# Zea mays LOC542331 (Malic enzyme)

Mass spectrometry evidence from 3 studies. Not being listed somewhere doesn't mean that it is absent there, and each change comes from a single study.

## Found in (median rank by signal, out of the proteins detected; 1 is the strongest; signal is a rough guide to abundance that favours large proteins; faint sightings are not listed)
  leaf: no. 620 of 1400 (2 studies, 490 to 760)
  embryo: no. 830 of 1700 (1 study)

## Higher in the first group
  PEG osmotic stress vs control in sensitive line [leaves of popcorn maize seedlings of the osmotic-sensitive inbred line 1877-3]: 1.9× (n=3)